Proteins of rhesus macaque amniotic fluid at gestation day 85 (rows 1–314 of 1256)

Pregnant rhesus macaques underwent ultrasound-guided amniocentesis at gestation day 85, roughly half-way through a pregnancy of about 165 days. Albumin was removed from the fluid before digestion. Proteins were identified against the rhesus reference proteome.

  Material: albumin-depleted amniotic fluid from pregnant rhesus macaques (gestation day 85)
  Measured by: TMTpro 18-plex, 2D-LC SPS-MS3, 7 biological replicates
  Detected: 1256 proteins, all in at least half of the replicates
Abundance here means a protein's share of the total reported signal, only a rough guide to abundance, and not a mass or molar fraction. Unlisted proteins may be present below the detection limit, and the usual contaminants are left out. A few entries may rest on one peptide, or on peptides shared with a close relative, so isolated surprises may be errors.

IGFBP1 (Insulin-like growth factor-binding protein 1) [A0A1D5QTL3]: 55%; TF (Serotransferrin) [F7DHR8]: 6.3%; SERPINA1 (Serpin family A member 1) [F6U0C8]: 3.8%; FN1 (Fibronectin) [G7N8U7]: 2.9%; GC (Vitamin D-binding protein) [F6WR51]: 2.7%; A0A5F8AD54 (Ig-like domain-containing protein): 2.4%; SERPINE2 (Serpin family E member 2) [F7HSW0]: 2%; F7HL06 (Ig-like domain-containing protein): 1.3%.
F7DKI0 (Ig-like domain-containing protein): 1.1%; C3 (Complement C3) [F7EV32]: 1%; COL3A1 (Collagen alpha-1(III) chain preproprotein) [H9YUF2]: 0.75%; F6QQP0 (Ig-like domain-containing protein): 0.68%; COL1A1 (Collagen alpha-1(I) chain preproprotein) [F7BJV7]: 0.65%; PLG (Plasminogen) [A0A5F7ZBV5]: 0.44%; SERPINA3 (Serpin family A member 3) [F6SL92]: 0.44%; LUM (Lumican) [F6PRP0]: 0.42%.
H9H2V9 (Ig-like domain-containing protein): 0.41%; APOA1 (Apolipoprotein A-I) [F7FQM7]: 0.38%; CP (Ceruloplasmin) [F7GFB4]: 0.37%; GSN (Gelsolin) [F7HP21]: 0.36%; HRG (Histidine rich glycoprotein) [F6ZZL9]: 0.36%; SERPING1 (Serpin family G member 1) [F7F4G6]: 0.3%; WFDC2 (WAP four-disulfide core domain 2) [F7HII1]: 0.3%; SERPINC1 (Antithrombin-III) [A0N066]: 0.3%.
VCAM1 (Vascular cell adhesion molecule 1) [F6W7X9]: 0.29%; NOTUM (Notum, palmitoleoyl-protein carboxylesterase) [A0A5F8A265]: 0.29%; C2 (Complement factor B) [F6YJW2]: 0.29%; ALB (Albumin) [Q28522]: 0.28%; COL5A1 (Collagen type V alpha 1 chain) [A0A1D5QCT7]: 0.27%; LOC709274 (Peptidase S1 domain-containing protein) [A0A1D5QB95]: 0.26%; CST3 (Cystatin-C) [O19092]: 0.25%; QSOX1 (Sulfhydryl oxidase) [A0A5F7ZI58]: 0.23%.
AFP (Alpha fetoprotein) [A0A1D5QKX9]: 0.22%; AFM (Afamin) [A0A5F7ZHW4]: 0.22%; FSTL1 (Follistatin like 1) [A0A1D5QDP9]: 0.2%; CFH (Uncharacterized protein) [H9H3P6]: 0.19%; PZP (PZP alpha-2-macroglobulin like) [A0A1D5QF45]: 0.18%; SPARC (SPARC) [A0A5F7ZD81]: 0.16%; SERPINF1 (Serpin family F member 1) [F6ZGR2]: 0.16%; AHSG (Alpha-2-HS-glycoprotein) [F6WRS6]: 0.15%.
IGFBP2 (Insulin-like growth factor-binding protein 2) [A0A5F7ZNL9]: 0.15%; TTR (Transthyretin) [A0A5F8AU90]: 0.15%; POSTN (Periostin) [F6ZVK0]: 0.14%; CLSTN1 (Calsyntenin 1) [F7HLC1]: 0.14%; A1BG (Alpha-1-B glycoprotein) [F7FJQ0]: 0.14%; EFEMP1 (EGF containing fibulin extracellular matrix protein 1) [A0A1D5RH71]: 0.13%; FBLN1 (Fibulin-1) [F6PLV7]: 0.13%; COL1A2 (Collagen type I alpha 2 chain) [A0A1D5R5K5]: 0.13%.
LAMA2 (Laminin subunit alpha 2) [F7H3A8]: 0.13%; KNG1 (Kininogen 1) [A0A5F8ANW0]: 0.13%; B2M (Beta-2-microglobulin) [Q6V7J5]: 0.12%; ORM1 (Alpha-1-acid glycoprotein) [F7H7G9]: 0.12%; CLU (Clusterin) [A0A5F7ZJ02]: 0.12%; ISM2 (Isthmin 2) [F6RQZ0]: 0.12%; LTBP1 (Latent transforming growth factor beta binding protein 1) [F7EB76]: 0.12%; AMBP (Protein AMBP) [A0A5F8A822]: 0.11%.
COL6A3 (Collagen type VI alpha 3 chain) [F7AG99]: 0.11%; TIMP1 (Metalloproteinase inhibitor 1) [Q95KL9]: 0.11%; DCN (Decorin) [F6PRM5]: 0.11%; IGFBP3 (Insulin-like growth factor-binding protein 3) [I0FH47]: 0.099%; HPX (Hemopexin) [F7C9A4]: 0.098%; LAMB1 (Laminin subunit beta 1) [F7HPY4]: 0.097%; PCOLCE (Procollagen C-endopeptidase enhancer) [A0A1D5QS54]: 0.093%; APOH (Beta-2-glycoprotein 1) [F6UM69]: 0.092%.
IGFBP6 (Insulin like growth factor binding protein 6) [G7N736]: 0.092%; HSPG2 (Heparan sulfate proteoglycan 2) [A0A5F8A9Z8]: 0.09%; PROS1 (Vitamin K-dependent protein S) [F6WG91]: 0.09%; TGFBI (Transforming growth factor beta induced) [A0A5F8AMW0]: 0.088%; CST6 (Cystatin E/M) [A0A5F8AIP9]: 0.087%; LOC722294 (Uncharacterized protein) [A0A5F7Z9H8]: 0.087%; MMP2 (72 kDa type IV collagenase) [H9Z1R6]: 0.086%; AGT (Angiotensinogen) [G7MFR4]: 0.084%.
ECM1 (Extracellular matrix protein 1) [I0FHG0]: 0.082%; IGFBP4 (Insulin-like growth factor-binding protein 4) [F7HF07]: 0.081%; AOC1 (Amine oxidase) [F6TU01]: 0.08%; MSLN (Mesothelin) [A0A5F7ZAB2]: 0.08%; PI16 (Peptidase inhibitor 16) [F6RSK7]: 0.079%; AZGP1 (Alpha-2-glycoprotein 1, zinc-binding) [F6YWS9]: 0.078%; LAMC1 (Laminin subunit gamma-1) [F6WVB2]: 0.078%; SERPINA7 (Serpin family A member 7) [F7DIN9]: 0.074%.
F5 (Coagulation factor V) [A0A1D5QJP4]: 0.074%; ITIH4 (Inter-alpha-trypsin inhibitor heavy chain 4) [F7GAG4]: 0.073%; FGB (Fibrinogen beta chain) [F6UZ87]: 0.072%; CTSB (Cathepsin B) [A0A5F7ZQG5]: 0.07%; FLT1 (Receptor protein-tyrosine kinase) [F7FAY2]: 0.069%; IGKC (Immunoglobulin kappa constant) [A0A5F8A7T3]: 0.068%; FGA (Fibrinogen alpha chain) [F6UZ60]: 0.067%; C5 (Complement C5) [F7GHV1]: 0.065%.
C1S (Complement C1s) [F7EI47]: 0.065%; FGG (Fibrinogen gamma chain) [F6UZ20]: 0.064%; IL1R2 (Interleukin 1 receptor type 2) [G7NAT2]: 0.064%; FBN1 (Fibrillin-1) [F6YVP3]: 0.063%; PTGDS (Prostaglandin-H2 D-isomerase) [F7EEW0]: 0.063%; C9 (Complement component C9) [F7GRY2]: 0.062%; CPXM2 (Carboxypeptidase X, M14 family member 2) [F6W9K4]: 0.056%; SERPIND1 (Heparin cofactor 2) [F6XIG8]: 0.055%.
F7GMK4 (Ig-like domain-containing protein): 0.055%; C8B (Complement component C8 beta chain) [A0A1D5RJJ1]: 0.055%; COL8A1 (Collagen type VIII alpha 1 chain) [A0A5F8A8G7]: 0.055%; SERPINF2 (Serpin family F member 2) [F7BTD3]: 0.054%; P4HB (Protein disulfide-isomerase) [A0A1D5RKD4]: 0.051%; FETUB (Fetuin B) [F6ZZW1]: 0.051%; CALR (Calreticulin) [G7NLC3]: 0.049%; CFI (Uncharacterized protein) [F7HTT9]: 0.048%.
APOA2 (Apolipoprotein A-II) [P02653]: 0.047%; FBLN2 (Fibulin 2) [F6UHI1]: 0.047%; RBP4 (Retinol-binding protein 4) [F7GF01]: 0.046%; BPIFB1 (BPI fold containing family B member 1) [A0A5F8A3R2]: 0.046%; LOC106999628 (Ig-like domain-containing protein) [A0A5F7ZS87]: 0.045%; CD163 (CD163 molecule) [F7DAU3]: 0.044%; SERPINB9 (Serpin family B member 9) [A0A5F8APE3]: 0.044%; APOE (Apolipoprotein E) [Q28502]: 0.042%.
C7 (Complement C7) [A0A1D5Q0A8]: 0.042%; ITIH5 (Inter-alpha-trypsin inhibitor heavy chain 5) [F7A9P0]: 0.041%; IGF2 (Insulin-like growth factor II) [A0A5F8AD35]: 0.041%; KLKB1 (Kallikrein B1) [A0A1D5Q7U7]: 0.039%; FAM3C (Protein FAM3C) [A0A5K1U705]: 0.038%; THBS1 (Thrombospondin 1) [F6WIY2]: 0.037%; AHNAK (AHNAK nucleoprotein) [A0A5F7ZZ82]: 0.037%; SERPINA6 (Serpin family A member 6) [F7F6V9]: 0.036%.
LOC714514 (Complement C3) [A0A5F7ZKP5]: 0.036%; KLK3 (Prostate-specific antigen) [P33619]: 0.036%; LOC722305 (Ovostatin homolog 2-like) [F6TLI5]: 0.036%; COL6A1 (Collagen alpha-1(VI) chain) [F6ZXR6]: 0.036%; GRN (Granulin) [F7HAN1]: 0.036%; VCL (Vinculin) [F7HSL6]: 0.035%; DAG1 (Dystroglycan 1) [F6RU72]: 0.034%; CRISP3 (Cysteine rich secretory protein 3) [F7FY55]: 0.034%.
NUCB1 (Nucleobindin-1) [F6ZVE3]: 0.034%; NPC2 (NPC intracellular cholesterol transporter 2) [I0FNJ1]: 0.033%; APOD (Apolipoprotein D) [F7FST1]: 0.032%; COL12A1 (Collagen type XII alpha 1 chain) [F6SIX4]: 0.032%; F12 (Coagulation factor XII) [F7FY72]: 0.032%; APOA4 (Apolipoprotein A4) [F7FQN6]: 0.031%; ITIH1 (Inter-alpha-trypsin inhibitor heavy chain 1) [F7GAT9]: 0.031%; CFD (Complement factor D) [F6YBP7]: 0.031%.
CD109 (CD109 molecule) [F7E0W5]: 0.03%; C8A (Complement C8 alpha chain) [F6U5Q9]: 0.03%; IGFBP7 (Insulin like growth factor binding protein 7) [F6QI33]: 0.03%; PSAP (Prosaposin) [F7GVI7]: 0.03%; F6YVT1 (Ig-like domain-containing protein): 0.03%; C1R (Complement subcomponent C1r) [A0A1D5QCT0]: 0.029%; CD55 (CD55 molecule) [A0A1D5QPW5]: 0.029%; ANG (Angiogenin) [Q8WN63]: 0.029%.
H9H523 (Ig-like domain-containing protein): 0.028%; LYZ (Lysozyme C) [P30201]: 0.028%; HSPA5 (78 kDa glucose-regulated protein) [F7C3R1]: 0.027%; LMAN2 (Lectin, mannose binding 2) [A0A5F7ZHW5]: 0.027%; PFN1 (Profilin) [F7H2A5]: 0.027%; TIMP2 (Metalloproteinase inhibitor 2) [F7GDZ7]: 0.026%; ACTB (Actin beta) [A0A1D5QZ28]: 0.026%; LAMA3 (Laminin subunit alpha 3) [F7CEZ9]: 0.026%.
COTL1 (Coactosin like F-actin binding protein 1) [F7F1L7]: 0.025%; CDH11 (Cadherin 11) [F7GFF0]: 0.025%; C6 (Complement component C6) [F7HG52]: 0.024%; LOC107000597 (Ig-like domain-containing protein) [F7GMQ8]: 0.024%; LCN2 (Lipocalin 2) [H9H4D4]: 0.024%; SOD1 (Superoxide dismutase [Cu-Zn]) [Q8HXQ0]: 0.024%; LOC721200 (Uncharacterized protein) [A0A1D5Q2R8]: 0.024%; CTBS (Chitobiase) [F6QZ27]: 0.024%.
LRG1 (Leucine rich alpha-2-glycoprotein 1) [F7HCV8]: 0.024%; IVL (Involucrin) [A0A1D5RFC6]: 0.022%; YWHAZ (14-3-3 protein zeta/delta) [F7HBD4]: 0.022%; F2 (Prothrombin) [A0A5F8AUQ8]: 0.022%; TNXB (Tenascin XB) [F6RK27]: 0.022%; NID1 (Nidogen-1) [F7DF16]: 0.022%; SPINK5 (Serine peptidase inhibitor Kazal type 5) [F6VTF2]: 0.022%; TNC (Tenascin C) [F7ECN9]: 0.021%.
CCN2 (Cellular communication network factor 2) [H9FQD5]: 0.021%; PGLYRP2 (Peptidoglycan recognition protein 2) [F6YYJ9]: 0.021%; ABI3BP (ABI family member 3 binding protein) [A0A5F7ZXY4]: 0.021%; COL18A1 (Collagen type XVIII alpha 1 chain) [F7GIS1]: 0.021%; MUC5B (Mucin 5B, oligomeric mucus/gel-forming) [F7CZT4]: 0.021%; A0A1D5QE93 (VWFD domain-containing protein): 0.021%; ENPP2 (Ectonucleotide pyrophosphatase/phosphodiesterase 2) [F6YGP1]: 0.021%; ANXA2 (Annexin) [F7H0C7]: 0.021%.
VTN (Vitronectin) [F6SSW9]: 0.021%; TALDO1 (Transaldolase) [A0A5F8AA30]: 0.02%; TAGLN (Transgelin) [F6WXC6]: 0.02%; TGFBR3 (Transforming growth factor beta receptor 3) [F7GLX3]: 0.02%; LAMB2 (Laminin subunit beta-2) [I0FRM8]: 0.02%; ANPEP (Aminopeptidase) [F6VKN1]: 0.02%; SPON1 (Spondin-1) [H9EU02]: 0.02%; ALDOA (Fructose-bisphosphate aldolase) [F6SYK0]: 0.019%.
TGM2 (Protein-glutamine gamma-glutamyltransferase 2 isoform a) [A0A5K1U617]: 0.019%; CLCA2 (Chloride channel accessory 1) [F7GXI9]: 0.019%; COL6A2 (Collagen type VI alpha 2 chain) [F6X6K5]: 0.019%; CTSZ (Cathepsin X) [F6S8W9]: 0.019%; TXN (Thioredoxin) [P29451]: 0.018%; ACTN4 (Actinin alpha 4) [A0A1D5QZ63]: 0.018%; SEMA7A (Semaphorin 7A) [H9G0X2]: 0.018%; IGLV3-10 (Immunoglobulin lambda variable 3-10) [A0A5F7ZNC6]: 0.018%.
NID2 (Nidogen 2) [F7E981]: 0.018%; COL5A2 (Collagen type V alpha 2 chain) [F6V0F2]: 0.018%; ADAMTS1 (A disintegrin and metalloproteinase with thrombospondin motifs 1 preproprotein) [G7MNA9]: 0.018%; APP (Amyloid-beta A4 protein) [I0FGN3]: 0.018%; AGA (Aspartylglucosaminidase) [A0A5F8ABT4]: 0.018%; FLNA (Filamin A) [F7GCM2]: 0.018%; FAP (Fibroblast activation protein alpha) [F7EF58]: 0.018%; PIGR (Polymeric immunoglobulin receptor) [F6WY82]: 0.017%.
MMP19 (Matrix metallopeptidase 19) [A0A1D5R2I5]: 0.017%; IGFBP5 (Insulin-like growth factor-binding protein 5) [F6YKJ0]: 0.017%; CD14 (Monocyte differentiation antigen CD14) [B3Y6B8]: 0.017%; LCP1 (Lymphocyte cytosolic protein 1) [F7HQU5]: 0.017%; LOC723314 (Uncharacterized protein) [H9H2P7]: 0.017%; CLEC3B (C-type lectin domain family 3 member B) [F6T0W5]: 0.017%; SVEP1 (Sushi, von Willebrand factor type A, EGF and pentraxin domain containing 1) [F7D9P8]: 0.016%; IGF2R (Insulin like growth factor 2 receptor) [F6RDI1]: 0.016%.
PLTP (Phospholipid transfer protein) [F6RAY8]: 0.016%; F7GIC0 (VWFD domain-containing protein): 0.016%; A2ML1 (Alpha-2-macroglobulin like 1) [F7GU07]: 0.016%; COL14A1 (Collagen type XIV alpha 1 chain) [F7HQD9]: 0.016%; GM2A (GM2 ganglioside activator) [F6WMW1]: 0.016%; COLEC12 (Collectin-12) [A0A1D5R904]: 0.016%; PRL (Prolactin) [P55151]: 0.016%; UBC (Uncharacterized protein) [A0A1D5QFJ9]: 0.016%.
BTD (Biotinidase) [A0A1D5Q9Y5]: 0.015%; ITIH2 (Inter-alpha-trypsin inhibitor heavy chain 2) [F7DD08]: 0.015%; APOB (Apolipoprotein B) [F7CEU1]: 0.015%; CDH13 (Cadherin-13) [A0A1D5QWS5]: 0.015%; HSPA8 (Heat shock cognate 71 kDa protein isoform 1) [F6RLH5]: 0.015%; PROCR (Protein C receptor) [A0A5F7ZJY1]: 0.015%; C1QB (Complement C1q B chain) [G7MHG1]: 0.015%; WNT5A (Protein Wnt) [A0A5F8AB91]: 0.015%.
MASP1 (MBL associated serine protease 1) [F7HR39]: 0.015%; EMILIN2 (Elastin microfibril interfacer 2) [F6UKQ5]: 0.014%; PGK1 (Phosphoglycerate kinase) [I0FSL5]: 0.014%; LDHB (L-lactate dehydrogenase) [A0A5F8A0A6]: 0.013%; HGFAC (HGF activator) [F7DH19]: 0.013%; PXDN (Peroxidasin) [A0A1D5RL77]: 0.013%; SERPINB1 (Serpin family B member 1) [A0A5F8AVB2]: 0.013%; A0A5F7ZMZ9 (Mucin 2, oligomeric mucus/gel-forming): 0.013%.
ESAM (Endothelial cell adhesion molecule) [F6THA2]: 0.013%; ICAM1 (Intercellular adhesion molecule 1) [Q5NKV6]: 0.013%; ITIH3 (Inter-alpha-trypsin inhibitor heavy chain 3) [F7GAT4]: 0.013%; MAN1A1 (alpha-1,2-Mannosidase) [F6YY29]: 0.013%; SOD3 (Superoxide dismutase) [F7H9D9]: 0.013%; HBA (Hemoglobin subunit alpha) [P63108]: 0.013%; FSTL3 (Uncharacterized protein) [A0A5F8ARG7]: 0.013%; IGFALS (Insulin like growth factor binding protein acid labile subunit) [F6Y7Q4]: 0.013%.
NCAM1 (Neural cell adhesion molecule 1) [A0A1D5R867]: 0.013%; YWHAE (14-3-3 protein epsilon) [I0FUX3]: 0.013%; CSTB (Cystatin B) [F7DLR1]: 0.012%; HEXB (Beta-hexosaminidase) [A0A5F7ZGX4]: 0.012%; FABP5 (Fatty acid binding protein 5) [F6YIY5]: 0.012%; COL4A2 (Collagen type IV alpha 2 chain) [F6XFH9]: 0.012%; F7GMK5 (Ig-like domain-containing protein): 0.012%; C8G (Complement C8 gamma chain) [F7GRA6]: 0.012%.
SPINT1 (Serine peptidase inhibitor, Kunitz type 1) [A0A5F8AJH6]: 0.012%; TTN (Uncharacterized protein) [F7FBM0]: 0.012%; ATRN (Attractin) [F6X837]: 0.012%; ADA (Adenosine deaminase) [F7AJ20]: 0.012%; ACTC1 (Actin alpha cardiac muscle 1) [F7F210]: 0.012%; OGN (Mimecan) [F6TE11]: 0.012%; IL1RAP (Interleukin-1 receptor accessory protein) [P59822]: 0.012%; A0A1D5QG59 (Ig-like domain-containing protein): 0.012%.
SERPINA5 (Serpin family A member 5) [A0A5F8AF89]: 0.012%; PRDX6 (Peroxiredoxin-6) [F7F6H0]: 0.011%; IGHV3-15 (Immunoglobulin heavy variable 3-15) [A0A5F8APD5]: 0.011%; HABP2 (Hyaluronan binding protein 2) [F7DAC5]: 0.011%; PRDX1 (Peroxiredoxin-1) [G7MGP8]: 0.011%; LOC722253 (Ig-like domain-containing protein) [F7BJD3]: 0.011%; CNDP1 (Carnosine dipeptidase 1) [A0A1D5RC16]: 0.011%; CSPG4 (Chondroitin sulfate proteoglycan 4) [F7GL19]: 0.011%.
BSG (Uncharacterized protein) [A0A5F8AUS2]: 0.011%; SERPINA4 (Serpin family A member 4) [A0A5F7ZU91]: 0.011%; FLNB (Filamin B) [F6YS66]: 0.011%; VNN1 (Vanin 1) [A0A5F8A8E3]: 0.011%; A0A1D5R7D7 (Ig-like domain-containing protein): 0.011%; TWSG1 (Twisted gastrulation BMP signaling modulator 1) [F7G4Z4]: 0.011%; COL15A1 (Collagen type XV alpha 1 chain) [F6PPA4]: 0.01%; CPE (Carboxypeptidase E) [F7FE30]: 0.01%.
GSTP1 (Glutathione S-transferase P) [Q28514]: 0.01%; ANXA1 (Annexin) [A0A5F7ZHT2]: 0.01%; SCGB1A1 (Uteroglobin) [F6S2Y4]: 0.01%; PAEP (Progestagen associated endometrial protein) [F7EWJ5]: 0.01%; FBN2 (Fibrillin 2) [F7GCA1]: 0.01%; ATOX1 (Antioxidant 1 copper chaperone) [H9Z3B8]: 0.0099%; AKR1B1 (Aldo-keto reductase family 1 member B) [A0A1D5Q1K7]: 0.0099%; PGAM1 (Phosphoglycerate mutase) [F7GGM3]: 0.0098%.
RNASE4 (Ribonuclease A family member 4) [F7FYP1]: 0.0097%; SERPINE1 (Serpin family E member 1) [A0A5F7ZRT6]: 0.0097%; CCDC80 (Coiled-coil domain containing 80) [F6V848]: 0.0097%; IGHM (Immunoglobulin heavy constant mu) [A0A5F8ADS5]: 0.0096%; EZR (Ezrin) [F6QSQ3]: 0.0093%; VCAN (Versican) [A0A5F7ZS71]: 0.0093%; SPP1 (Osteopontin isoform a) [F7F5M6]: 0.0093%; A0A5F7ZA98 (Ig-like domain-containing protein): 0.0093%.
CD44 (CD44 antigen) [F6ZDZ8]: 0.0091%; PPL (Periplakin) [F6RZ23]: 0.009%; NPEPPS (Aminopeptidase) [H9ZFL2]: 0.009%; C14H11orf91 (CD59 glycoprotein) [A0A5F8AJX4]: 0.009%; LOC114669732 (Chorionic somatommamotropin hormone 4) [F7CPM4]: 0.009%; PLEC (Plectin) [F7ABN9]: 0.0089%; SHBG (Sex hormone binding globulin) [F6Z7P7]: 0.0089%; GAPDH (Glyceraldehyde-3-phosphate dehydrogenase) [I2CWU4]: 0.0089%.
SERPINB2 (Serpin family B member 2) [F6TWU5]: 0.0089%; CRNN (Cornulin) [F7FCK7]: 0.0089%; PODN (Podocan) [F6YEA0]: 0.0088%; CDH5 (Cadherin-5) [F6RFA8]: 0.0087%; PPIA (Peptidyl-prolyl cis-trans isomerase A) [P62940]: 0.0087%; LOC106994543 (SERPIN domain-containing protein) [A0A1D5QRN4]: 0.0086%; LGALS3BP (Galectin 3 binding protein) [A0A5F8ARF6]: 0.0085%; MFGE8 (Milk fat globule EGF and factor V/VIII domain containing) [A0A1D5QLJ5]: 0.0084%.
MEP1A (Meprin A subunit alpha) [F6TID4]: 0.0084%; OMD (Osteomodulin) [A0A5F7ZI43]: 0.0083%; EEF2 (Elongation factor 2) [A0A1D5QQX5]: 0.0082%; GPI (Glucose-6-phosphate isomerase) [A0A1D5Q5F5]: 0.0082%; LYVE1 (Lymphatic vessel endothelial hyaluronan receptor 1) [F7AVS7]: 0.0082%; CHI3L1 (Chitinase-3-like protein 1) [A0A5F8A8F6]: 0.0082%; IGHV3-49 (Immunoglobulin heavy variable 3-49) [A0A5F7ZBK1]: 0.0081%; HSP90AA1 (Heat shock protein 90 alpha family class A member 1) [A0A5F8ARZ4]: 0.0081%.
AEBP1 (AE binding protein 1) [F6PLZ7]: 0.008%; DKK1 (Dickkopf WNT signaling pathway inhibitor 1) [F7G3K1]: 0.008%.

Insulin-like growth factor-binding protein 1 dominates the list, followed by transferrin, alpha-1-antitrypsin, fibronectin and vitamin D-binding protein. Several immunoglobulins appear only as unnamed Ig-like domain-containing entries in the macaque annotation. Albumin ranks low because it was depleted.